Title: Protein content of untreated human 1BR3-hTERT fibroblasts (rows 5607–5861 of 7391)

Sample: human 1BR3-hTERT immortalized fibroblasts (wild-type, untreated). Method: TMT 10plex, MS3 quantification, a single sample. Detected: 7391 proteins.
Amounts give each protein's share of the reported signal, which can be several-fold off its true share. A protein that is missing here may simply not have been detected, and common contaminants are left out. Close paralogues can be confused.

Gene,Protein name,Abundance (ppm)
SLC31A1,High affinity copper uptake protein 1,19
NSUN5,28S rRNA (cytosine-C(5))-methyltransferase,19
MSL1,Male-specific lethal 1 homolog,19
CRY1,Cryptochrome-1,19
GPR89B,Golgi pH regulator B,19
UBE2A,Ubiquitin-conjugating enzyme E2 A,19
DKK3,Dickkopf-related protein 3,19
PANX1,Pannexin-1,19
HSD17B7,3-keto-steroid reductase/17-beta-hydroxysteroid dehydrogenase 7,19
ITGBL1,Integrin beta-like protein 1,19
TMEM179B,Transmembrane protein 179B,19
TMEM131,Transmembrane protein 131,19
PPP3CB,Serine/threonine-protein phosphatase 2B catalytic subunit beta isoform,19
GALT,Galactose-1-phosphate uridylyltransferase,19
TOP3A,DNA topoisomerase 3-alpha,19
DYM,Dymeclin,19
RANBP10,Ran-binding protein 10,19
PIP4P1,"Type 1 phosphatidylinositol 4,5-bisphosphate 4-phosphatase",19
FZD1,Frizzled-1,19
LEPROT,Leptin receptor gene-related protein,19
LRRC8D,Volume-regulated anion channel subunit LRRC8D,19
CCND1,G1/S-specific cyclin-D1,19
MALSU1,Mitochondrial assembly of ribosomal large subunit protein 1,19
ULBP2,UL16-binding protein 2,19
MCAT,"Malonyl-CoA-acyl carrier protein transacylase, mitochondrial",19
THSD4,Thrombospondin type-1 domain-containing protein 4,19
STON1,Stonin-1,19
ALG11,"GDP-Man:Man(3)GlcNAc(2)-PP-Dol alpha-1,2-mannosyltransferase",19
C1GALT1C1,C1GALT1-specific chaperone 1,19
OSMR,Oncostatin-M-specific receptor subunit beta,19
ALDOC,Fructose-bisphosphate aldolase C,18
MRGBP,MRG/MORF4L-binding protein,18
SPATS2,Spermatogenesis-associated serine-rich protein 2,18
SPATA20,Spermatogenesis-associated protein 20,18
CELSR3,Cadherin EGF LAG seven-pass G-type receptor 3,18
TSPAN14,Tetraspanin-14,18
RBMS3,"RNA-binding motif, single-stranded-interacting protein 3",18
ZBED1,E3 SUMO-protein ligase ZBED1,18
EAPP,E2F-associated phosphoprotein,18
SERINC5,Serine incorporator 5,18
MND1,Meiotic nuclear division protein 1 homolog,18
ZBTB8OS,Protein archease,18
PDE5A,"cGMP-specific 3',5'-cyclic phosphodiesterase",18
CLEC16A,Protein CLEC16A,18
AMOTL1,Angiomotin-like protein 1,18
CNOT4,CCR4-NOT transcription complex subunit 4,18
NAGPA,N-acetylglucosamine-1-phosphodiester alpha-N-acetylglucosaminidase,18
CCNL2,Cyclin-L2,18
KCNK2,Potassium channel subfamily K member 2,18
FAM210A,Protein FAM210A,18
KRIT1,Krev interaction trapped protein 1,18
ACTBL2,Beta-actin-like protein 2,18
BCL10,B-cell lymphoma/leukemia 10,18
HAUS8,HAUS augmin-like complex subunit 8,18
TAF5,Transcription initiation factor TFIID subunit 5,18
DPH6,Diphthine--ammonia ligase,18
TUSC1,Tumor suppressor candidate gene 1 protein,18
UNC119B,Protein unc-119 homolog B,18
GGT1,Glutathione hydrolase 1 proenzyme,18
ACTN3,Alpha-actinin-3,18
RNASET2,Ribonuclease T2,18
TEX30,Testis-expressed protein 30,18
CALHM5,Calcium homeostasis modulator protein 5,18
IGF1R,Insulin-like growth factor 1 receptor,18
VSNL1,Visinin-like protein 1,18
CMBL,Carboxymethylenebutenolidase homolog,18
RAB3D,Ras-related protein Rab-3D,18
ILRUN,Protein ILRUN,18
GNPTG,N-acetylglucosamine-1-phosphotransferase subunit gamma,18
TMEM41A,Transmembrane protein 41A,18
TRUB2,"Pseudouridylate synthase TRUB2, mitochondrial",18
ARHGAP11A,Rho GTPase-activating protein 11A,18
POLR3D,DNA-directed RNA polymerase III subunit RPC4,18
UQCC4,Ubiquinol-cytochrome c reductase complex assembly factor 4,18
MTFR1L,Mitochondrial fission regulator 1-like,18
B3GALT6,"Beta-1,3-galactosyltransferase 6",18
BCL2L12,Bcl-2-like protein 12,18
MAGI3,"Membrane-associated guanylate kinase, WW and PDZ domain-containing protein 3",18
SOWAHC,Ankyrin repeat domain-containing protein SOWAHC,18
MLLT11,Protein AF1q,18
FNTB,Protein farnesyltransferase subunit beta,18
DTNA,Dystrobrevin alpha,18
MED19,Mediator of RNA polymerase II transcription subunit 19,18
GTSE1,G2 and S phase-expressed protein 1,18
HINT3,Adenosine 5'-monophosphoramidase HINT3,18
GNG2,Guanine nucleotide-binding protein G(I)/G(S)/G(O) subunit gamma-2,18
RETREG3,Reticulophagy regulator 3,18
CLN8,Protein CLN8,18
RBM23,Probable RNA-binding protein 23,18
TOMM40L,Mitochondrial import receptor subunit TOM40B,18
FOXJ3,Forkhead box protein J3,18
POMK,Protein O-mannose kinase,18
AP3M2,AP-3 complex subunit mu-2,18
TMOD2,Tropomodulin-2,18
MAN2C1,Alpha-mannosidase 2C1,18
MAP3K7CL,MAP3K7 C-terminal-like protein,18
SPIRE1,Protein spire homolog 1,17
ZNF740,Zinc finger protein 740,17
PCDH10,Protocadherin-10,17
ING4,Inhibitor of growth protein 4,17
AHRR,Aryl hydrocarbon receptor repressor,17
ATM,Serine-protein kinase ATM,17
IPO13,Importin-13,17
FGFR1,Fibroblast growth factor receptor 1,17
MZT2B,Mitotic-spindle organizing protein 2B,17
CCDC61,Centrosomal protein CCDC61,17
NUDT2,Bis(5'-nucleosyl)-tetraphosphatase [asymmetrical],17
SRSF10,Serine/arginine-rich splicing factor 10,17
SCO1,"Protein SCO1 homolog, mitochondrial",17
LTO1,Protein LTO1 homolog,17
YIF1B,Protein YIF1B,17
XIAP,E3 ubiquitin-protein ligase XIAP,17
MEF2D,Myocyte-specific enhancer factor 2D,17
TRIM44,Tripartite motif-containing protein 44,17
MGA,MAX gene-associated protein,17
IL17RA,Interleukin-17 receptor A,17
SSH1,Protein phosphatase Slingshot homolog 1,17
DTNBP1,Dysbindin,17
KDM5C,Lysine-specific demethylase 5C,17
GALNT6,Polypeptide N-acetylgalactosaminyltransferase 6,17
ROBO1,Roundabout homolog 1,17
NR2C2AP,Nuclear receptor 2C2-associated protein,17
GAMT,Guanidinoacetate N-methyltransferase,17
GNB5,Guanine nucleotide-binding protein subunit beta-5,17
ZFYVE19,Abscission/NoCut checkpoint regulator,17
TNKS,Poly [ADP-ribose] polymerase tankyrase-1,17
GDAP2,Ganglioside-induced differentiation-associated protein 2,17
PPP2R2D,Serine/threonine-protein phosphatase 2A 55 kDa regulatory subunit B delta isoform,17
TRAPPC2L,Trafficking protein particle complex subunit 2-like protein,17
NID1,Nidogen-1,17
GINM1,Glycoprotein integral membrane protein 1,17
SRC,Proto-oncogene tyrosine-protein kinase Src,17
PABIR2,PABIR family member 2,17
SENP1,Sentrin-specific protease 1,17
ACTR8,Actin-related protein 8,17
PPP1R14B,Protein phosphatase 1 regulatory subunit 14B,17
HERPUD1,Homocysteine-responsive endoplasmic reticulum-resident ubiquitin-like domain member 1 protein,17
SGF29,SAGA-associated factor 29,17
PLA2G12A,Group XIIA secretory phospholipase A2,17
SHOC2,Leucine-rich repeat protein SHOC-2,17
WDR47,WD repeat-containing protein 47,17
NIP7,60S ribosome subunit biogenesis protein NIP7 homolog,17
SLC5A6,Sodium-dependent multivitamin transporter,17
GON7,EKC/KEOPS complex subunit GON7,17
SETX,Probable helicase senataxin,17
TMEM184C,Transmembrane protein 184C,17
SAV1,Protein salvador homolog 1,17
EXOG,"Nuclease EXOG, mitochondrial",17
CYB5R4,Cytochrome b5 reductase 4,17
NUP42,Nucleoporin NUP42,17
YRDC,Threonylcarbamoyl-AMP synthase,17
CETN3,Centrin-3,17
GRB10,Growth factor receptor-bound protein 10,17
MYO19,Unconventional myosin-XIX,17
NUDT3,Diphosphoinositol polyphosphate phosphohydrolase 1,17
ABRACL,Costars family protein ABRACL,17
INIP,SOSS complex subunit C,17
NCALD,Neurocalcin-delta,17
CTNNA3,Catenin alpha-3,17
SGMS2,Phosphatidylcholine:ceramide cholinephosphotransferase 2,17
TAMM41,"Phosphatidate cytidylyltransferase, mitochondrial",17
STAMBPL1,AMSH-like protease,17
ZFC3H1,Zinc finger C3H1 domain-containing protein,17
GRAMD2B,GRAM domain-containing protein 2B,17
CUEDC2,CUE domain-containing protein 2,17
FER,Tyrosine-protein kinase Fer,17
FGD1,"FYVE, RhoGEF and PH domain-containing protein 1",17
STS,Steryl-sulfatase,17
KIF18A,Kinesin-like protein KIF18A,17
ACAD8,"Isobutyryl-CoA dehydrogenase, mitochondrial",17
REPIN1,DNA-binding protein REPIN1,17
MAST2,Microtubule-associated serine/threonine-protein kinase 2,17
COX18,"Cytochrome c oxidase assembly protein COX18, mitochondrial",17
SKP2,S-phase kinase-associated protein 2,17
PAG1,Phosphoprotein associated with glycosphingolipid-enriched microdomains 1,17
PRKCE,Protein kinase C epsilon type,17
SHFL,Shiftless antiviral inhibitor of ribosomal frameshifting protein,17
TSEN15,tRNA-splicing endonuclease subunit Sen15,17
KAT14,Cysteine-rich protein 2-binding protein,17
TMEM147,BOS complex subunit TMEM147,17
RNF31,E3 ubiquitin-protein ligase RNF31,17
CPNE7,Copine-7,17
PRR11,Proline-rich protein 11,17
KANSL3,KAT8 regulatory NSL complex subunit 3,16
VCAN,Versican core protein,16
RECQL4,ATP-dependent DNA helicase Q4,16
SIRT6,NAD-dependent protein deacylase sirtuin-6,16
NDOR1,NADPH-dependent diflavin oxidoreductase 1,16
DYRK1A,Dual specificity tyrosine-phosphorylation-regulated kinase 1A,16
RGL2,Ral guanine nucleotide dissociation stimulator-like 2,16
OXNAD1,Oxidoreductase NAD-binding domain-containing protein 1,16
CHST12,Carbohydrate sulfotransferase 12,16
HEBP2,Heme-binding protein 2,16
KCTD18,BTB/POZ domain-containing protein KCTD18,16
GRPEL2,"GrpE protein homolog 2, mitochondrial",16
TTI1,TELO2-interacting protein 1 homolog,16
SLC7A6OS,Probable RNA polymerase II nuclear localization protein SLC7A6OS,16
SNX30,Sorting nexin-30,16
NDFIP2,NEDD4 family-interacting protein 2,16
C1orf43,Protein C1orf43,16
TCEAL1,Transcription elongation factor A protein-like 1,16
DIXDC1,Dixin,16
CINP,Cyclin-dependent kinase 2-interacting protein,16
RASSF1,Ras association domain-containing protein 1,16
ATXN1,Ataxin-1,16
TTC7B,Tetratricopeptide repeat protein 7B,16
TERF1,Telomeric repeat-binding factor 1,16
COQ9,"Ubiquinone biosynthesis protein COQ9, mitochondrial",16
TPRG1L,Tumor protein p63-regulated gene 1-like protein,16
CRTC3,CREB-regulated transcription coactivator 3,16
ABI2,Abl interactor 2,16
SMIM12,Small integral membrane protein 12,16
SENP6,Sentrin-specific protease 6,16
SLC27A1,Long-chain fatty acid transport protein 1,16
SRR,Serine racemase,16
UBE2B,Ubiquitin-conjugating enzyme E2 B,16
RMND5A,E3 ubiquitin-protein transferase RMND5A,16
BMPR1A,Bone morphogenetic protein receptor type-1A,16
RALGAPA1,Ral GTPase-activating protein subunit alpha-1,16
EFCAB14,EF-hand calcium-binding domain-containing protein 14,16
ACTR5,Actin-related protein 5,16
JUP,Junction plakoglobin,16
RIOK1,Serine/threonine-protein kinase RIO1,16
CYFIP2,Cytoplasmic FMR1-interacting protein 2,16
ABL1,Tyrosine-protein kinase ABL1,16
BORCS5,BLOC-1-related complex subunit 5,16
PHACTR2,Phosphatase and actin regulator 2,16
WNK4,Serine/threonine-protein kinase WNK4,16
LIN54,Protein lin-54 homolog,16
NDST2,Bifunctional heparan sulfate N-deacetylase/N-sulfotransferase 2,16
PHETA2,Sesquipedalian-2,16
RP9,Retinitis pigmentosa 9 protein,16
ARID5B,AT-rich interactive domain-containing protein 5B,16
CCP110,Centriolar coiled-coil protein of 110 kDa,16
C1orf21,Uncharacterized protein C1orf21,16
ZMYM1,Zinc finger MYM-type protein 1,16
SIKE1,Suppressor of IKBKE 1,16
PARL,"Presenilin-associated rhomboid-like protein, mitochondrial",16
TMEM120A,Transmembrane protein 120A,16
MANEA,"Glycoprotein endo-alpha-1,2-mannosidase",16
PIK3CB,"Phosphatidylinositol 4,5-bisphosphate 3-kinase catalytic subunit beta isoform",16
EIF1AY,"Eukaryotic translation initiation factor 1A, Y-chromosomal",16
TFAP4,Transcription factor AP-4,16
ZCCHC7,Zinc finger CCHC domain-containing protein 7,16
TUBGCP5,Gamma-tubulin complex component 5,16
CST3,Cystatin-C,16
CTNNAL1,Alpha-catulin,16
NACA4P,Putative nascent polypeptide-associated complex subunit alpha-like protein,16
BCAS3,BCAS3 microtubule associated cell migration factor,16
TWSG1,Twisted gastrulation protein homolog 1,16
ITPK1,Inositol-tetrakisphosphate 1-kinase,16
LRCH2,Leucine-rich repeat and calponin homology domain-containing protein 2,16
CCNY,Cyclin-Y,16
MECOM,Histone-lysine N-methyltransferase MECOM,16
NDUFA8,NADH dehydrogenase [ubiquinone] 1 alpha subcomplex subunit 8,16